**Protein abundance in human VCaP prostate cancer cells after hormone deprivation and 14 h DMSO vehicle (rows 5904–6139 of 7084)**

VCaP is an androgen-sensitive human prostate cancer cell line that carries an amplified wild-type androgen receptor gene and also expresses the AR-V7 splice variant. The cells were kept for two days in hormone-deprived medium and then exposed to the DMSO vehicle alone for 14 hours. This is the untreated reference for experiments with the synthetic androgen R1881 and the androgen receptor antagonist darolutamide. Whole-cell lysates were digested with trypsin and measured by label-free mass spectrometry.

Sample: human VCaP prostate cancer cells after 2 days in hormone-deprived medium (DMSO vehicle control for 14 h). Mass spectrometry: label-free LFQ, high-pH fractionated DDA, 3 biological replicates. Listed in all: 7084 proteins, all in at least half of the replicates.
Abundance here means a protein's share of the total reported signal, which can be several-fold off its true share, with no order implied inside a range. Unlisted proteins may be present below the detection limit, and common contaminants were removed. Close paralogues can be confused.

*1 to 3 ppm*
ABHD17B – Alpha/beta hydrolase domain-containing protein 17B
ABRAXAS1 – BRCA1-A complex subunit Abraxas 1
ACOX2 – Peroxisomal acyl-coenzyme A oxidase 2
ACSF2 – Medium-chain acyl-CoA ligase ACSF2, mitochondrial
ACTR3B – Actin-related protein 3B
AGPAT1 – 1-acyl-sn-glycerol-3-phosphate acyltransferase alpha
ANAPC16 – Anaphase-promoting complex subunit 16
ANKMY2 – Ankyrin repeat and MYND domain-containing protein 2
ANKRD13D – Ankyrin repeat domain-containing protein 13D
ANKRD40 – Ankyrin repeat domain-containing protein 40
APBA1 – Amyloid-beta A4 precursor protein-binding family A member 1
ARL2BP – ADP-ribosylation factor-like protein 2-binding protein
B4GALT4 – Beta-1,4-galactosyltransferase 4
BAZ2B – Bromodomain adjacent to zinc finger domain protein 2B
BBS7 – BBSome complex member BBS7
BIN3 – Bridging integrator 3
BLTP1 – Bridge-like lipid transfer protein family member 1
BMPR2 – Bone morphogenetic protein receptor type-2
BRCA1 – Breast cancer type 1 susceptibility protein
BRIP1 – Fanconi anemia group J protein
BRMS1L – Breast cancer metastasis-suppressor 1-like protein
BTBD16 – BTB/POZ domain-containing protein 16
C15orf39 – Uncharacterized protein C15orf39
CADM4 – Cell adhesion molecule 4
CALCOCO1 – Calcium-binding and coiled-coil domain-containing protein 1
CAMKK1 – Calcium/calmodulin-dependent protein kinase kinase 1
CAPRIN2 – Caprin-2
CCDC102A – Coiled-coil domain-containing protein 102A
CCNC – Cyclin-C
CCNT2 – Cyclin-T2
CEP104 – Centrosomal protein of 104 kDa
CEP83 – Centrosomal protein of 83 kDa
CETN3 – Centrin-3
CHN1 – N-chimaerin
CHPF2 – Chondroitin sulfate glucuronyltransferase
CIC – Protein capicua homolog
CKAP2 – Cytoskeleton-associated protein 2
CLEC3B – Tetranectin
CLN5 – Bis(monoacylglycero)phosphate synthase CLN5
CNNM4 – Metal transporter CNNM4
COMMD10 – COMM domain-containing protein 10
COMMD7 – COMM domain-containing protein 7
CPQ – Carboxypeptidase Q
DDR1 – Epithelial discoidin domain-containing receptor 1
DDX59 – Probable ATP-dependent RNA helicase DDX59
DHRSX – Polyprenol dehydrogenase
DIS3L – DIS3-like exonuclease 1
DLX1/DLX6 – Homeobox protein DLX-1
DNAJC30 – DnaJ homolog subfamily C member 30, mitochondrial
DOCK5 – Dedicator of cytokinesis protein 5
DTX3 – Probable E3 ubiquitin-protein ligase DTX3
DUSP11 – RNA/RNP complex-1-interacting phosphatase
EFNB2 – Ephrin-B2
ENSP00000297562.4
ENSP00000397839.1
ENSP00000437015.2
ENTPD6 – Ectonucleoside triphosphate diphosphohydrolase 6
EPHB3 – Ephrin type-B receptor 3
ERCC1 – DNA excision repair protein ERCC-1
ERCC4 – DNA repair endonuclease XPF
ERF – ETS domain-containing transcription factor ERF
ETFRF1 – Electron transfer flavoprotein regulatory factor 1
ETV3 – ETS translocation variant 3
EVI5 – Ecotropic viral integration site 5 protein homolog
FAAH2 – Fatty-acid amide hydrolase 2
FBXO22 – F-box only protein 22
FBXO45 – F-box/SPRY domain-containing protein 1
FHOD1 – FH1/FH2 domain-containing protein 1
FMNL2 – Formin-like protein 2
FN1 – Fibronectin
FUNDC1 – FUN14 domain-containing protein 1
GALNS – N-acetylgalactosamine-6-sulfatase
GATD1 – Glutamine amidotransferase-like class 1 domain-containing protein 1
GGT1 – Glutathione hydrolase 1 proenzyme
GLRX2 – Glutaredoxin-2, mitochondrial
GNA12 – Guanine nucleotide-binding protein subunit alpha-12
GNA14 – Guanine nucleotide-binding protein subunit alpha-14
GNB1L – Guanine nucleotide-binding protein subunit beta-like protein 1
GON4L – GON-4-like protein
GPATCH1 – G patch domain-containing protein 1
GPC6 – Glypican-6
GPR180 – Integral membrane protein GPR180
GRAMD2B – GRAM domain-containing protein 2B
GRB10 – Growth factor receptor-bound protein 10
HMGXB4 – HMG domain-containing protein 4
HRAS – GTPase HRas
IBA57 – Iron-sulfur cluster assembly factor IBA57, mitochondrial
ICE2 – Little elongation complex subunit 2
IFT140 – Intraflagellar transport protein 140 homolog
IFT172 – Intraflagellar transport protein 172 homolog
IFT20 – Intraflagellar transport protein 20 homolog
IFT88 – Intraflagellar transport protein 88 homolog
IGSF8 – Immunoglobulin superfamily member 8
IKBKG – NF-kappa-B essential modulator
INIP – SOSS complex subunit C
ITPK1 – Inositol-tetrakisphosphate 1-kinase
ITPKC – Inositol-trisphosphate 3-kinase C
JUND – Transcription factor JunD
KANSL2 – KAT8 regulatory NSL complex subunit 2
KANSL3 – KAT8 regulatory NSL complex subunit 3
KDM3A – Lysine-specific demethylase 3A
KIAA1586 – E3 SUMO-protein ligase KIAA1586
KIF20B – Kinesin-like protein KIF20B
KIF3C – Kinesin-like protein KIF3C
LNX1 – E3 ubiquitin-protein ligase LNX
LRCH4 – Leucine-rich repeat and calponin homology domain-containing protein 4
LRIF1 – Ligand-dependent nuclear receptor-interacting factor 1
LYSMD2 – LysM and putative peptidoglycan-binding domain-containing protein 2
MAP3K2 – Mitogen-activated protein kinase kinase kinase 2
MED11 – Mediator of RNA polymerase II transcription subunit 11
MEST – Mesoderm-specific transcript homolog protein
MGAT4B – Alpha-1,3-mannosyl-glycoprotein 4-beta-N-acetylglucosaminyltransferase B
MGAT5 – Alpha-1,6-mannosylglycoprotein 6-beta-N-acetylglucosaminyltransferase A
MICU2 – Calcium uptake protein 2, mitochondrial
MINDY1 – Ubiquitin carboxyl-terminal hydrolase MINDY-1
MINDY3 – Ubiquitin carboxyl-terminal hydrolase MINDY-3
MNT – Max-binding protein MNT
MNX1 – Motor neuron and pancreas homeobox protein 1
MRGBP – MRG/MORF4L-binding protein
MSTO1 – Protein misato homolog 1
MTG2 – Mitochondrial ribosome-associated GTPase 2
MVB12B – Multivesicular body subunit 12B
MYL1/MYL3 – Myosin light chain 1/3, skeletal muscle isoform
N4BP1 – NEDD4-binding protein 1
NBEAL1 – Neurobeachin-like protein 1
NDST1 – Bifunctional heparan sulfate N-deacetylase/N-sulfotransferase 1
NDUFAF6 – NADH dehydrogenase (ubiquinone) complex I, assembly factor 6
NEIL2 – Endonuclease 8-like 2
NFKBIE – NF-kappa-B inhibitor epsilon
NFYA – Nuclear transcription factor Y subunit alpha
NFYB – Nuclear transcription factor Y subunit beta
NPY – Pro-neuropeptide Y
OFD1 – Centriole and centriolar satellite protein OFD1
OPTN – Optineurin
OSBPL3 – Oxysterol-binding protein-related protein 3
P3H3 – Prolyl 3-hydroxylase 3
PALLD – Palladin
PBX2 – Pre-B-cell leukemia transcription factor 2
PCMTD2 – Protein-L-isoaspartate O-methyltransferase domain-containing protein 2
PEX10 – Peroxisome biogenesis factor 10
PFKFB3 – 6-phosphofructo-2-kinase/fructose-2,6-bisphosphatase 3
PGAP1 – GPI inositol-deacylase
PHC1 – Polyhomeotic-like protein 1
PHYHIPL – Phytanoyl-CoA hydroxylase-interacting protein-like
PKD2 – Polycystin-2
PKNOX1 – Homeobox protein PKNOX1
PLA2G15 – Lysosomal phospholipase A and acyltransferase
PLXNA3 – Plexin-A3
PNPLA7 – Patatin-like phospholipase domain-containing protein 7
PNPLA8 – Calcium-independent phospholipase A2-gamma
POLR2D – DNA-directed RNA polymerase II subunit RPB4
POLR2L – DNA-directed RNA polymerases I, II, and III subunit RPABC5
POP5 – Ribonuclease P/MRP protein subunit POP5
PPIP5K1 – Inositol hexakisphosphate and diphosphoinositol-pentakisphosphate kinase 1
PRKCZ – Protein kinase C zeta type
PRSS23 – Serine protease 23
PSEN2 – Presenilin-2
PTRH1 – Peptidyl-tRNA hydrolase
RAB25 – Ras-related protein Rab-25
RAB4B – Ras-related protein Rab-4B
RASA2 – Ras GTPase-activating protein 2
RASSF2 – Ras association domain-containing protein 2
RASSF8 – Ras association domain-containing protein 8
RBL2 – Retinoblastoma-like protein 2
REEP6 – Receptor expression-enhancing protein 6
RETREG2 – Reticulophagy regulator 2
RMC1 – Regulator of MON1-CCZ1 complex
RSAD1 – Radical S-adenosyl methionine domain-containing protein 1, mitochondrial
RUNDC1 – RUN domain-containing protein 1
SDC2 – Syndecan-2
SEPTIN6 – Septin-6
SETD6 – N-lysine methyltransferase SETD6
SGMS1 – Phosphatidylcholine:ceramide cholinephosphotransferase 1
SH3PXD2A – SH3 and PX domain-containing protein 2A
SIX4 – Homeobox protein SIX4
SLC23A2 – Solute carrier family 23 member 2
SLC25A42 – Mitochondrial coenzyme A transporter SLC25A42
SLC25A46 – Mitochondrial outer membrane protein SLC25A46
SLC50A1 – Sugar transporter SWEET1
SLC9A1 – Sodium/hydrogen exchanger 1
SNX14 – Sorting nexin-14
SPOCK1 – Testican-1
SPRY4 – Protein sprouty homolog 4
SRCIN1 – SRC kinase signaling inhibitor 1
SRXN1 – Sulfiredoxin-1
SSTR5 – Somatostatin receptor type 5
STAMBPL1 – AMSH-like protease
STEAP4 – Metalloreductase STEAP4
SYNJ1 – Synaptojanin-1
TACC3 – Transforming acidic coiled-coil-containing protein 3
TADA3 – Transcriptional adapter 3
TAF10 – Transcription initiation factor TFIID subunit 10
TBC1D1 – TBC1 domain family member 1
TBKBP1 – TANK-binding kinase 1-binding protein 1
TESC – Calcineurin B homologous protein 3
TESK2 – Dual specificity testis-specific protein kinase 2
TEX2 – Testis-expressed protein 2
TFAP4 – Transcription factor AP-4
THUMPD2 – U6 snRNA (guanine-N(2))-methyltransferase THUMPD2
TIMM22 – Mitochondrial import inner membrane translocase subunit Tim22
TK2 – Thymidine kinase 2, mitochondrial
TMED8 – Protein TMED8
TMEM106C – Transmembrane protein 106C
TMEM131 – Transmembrane protein 131
TMEM186 – Transmembrane protein 186
TMPPE – Transmembrane protein with metallophosphoesterase domain
TOPBP1 – DNA topoisomerase 2-binding protein 1
TP53I11 – Tumor protein p53-inducible protein 11
TRAPPC2L – Trafficking protein particle complex subunit 2-like protein
TUBA8 – Tubulin alpha-8 chain
TYMS – Thymidylate synthase
UBE2C – Ubiquitin-conjugating enzyme E2 C
UBE2J2 – Ubiquitin-conjugating enzyme E2 J2
USP43 – Ubiquitin carboxyl-terminal hydrolase 43
UVRAG – UV radiation resistance-associated gene protein
VANGL1 – Vang-like protein 1
VHL – von Hippel-Lindau disease tumor suppressor
VPS72 – Vacuolar protein sorting-associated protein 72 homolog
WASHC2A – WASH complex subunit 2A
WDR35 – WD repeat-containing protein 35
XPA – DNA repair protein complementing XP-A cells
YIF1B – Protein YIF1B
ZBTB44 – Zinc finger and BTB domain-containing protein 44
ZDHHC21 – Palmitoyltransferase ZDHHC21
ZFY/ZFX – Zinc finger Y-chromosomal protein
ZHX3 – Zinc fingers and homeoboxes protein 3
ZNF106 – Zinc finger protein 106
ZNF143 – Zinc finger protein 143
ZNF330 – Zinc finger protein 330
ZNF358 – Zinc finger protein 358
ZNF385A – Zinc finger protein 385A
ZNF460 – Zinc finger protein 460
ZNF566 – Zinc finger protein 566
ZNF664 – Zinc finger protein 664
ZNF770 – Zinc finger protein 770
ZSCAN26 – Zinc finger and SCAN domain-containing protein 26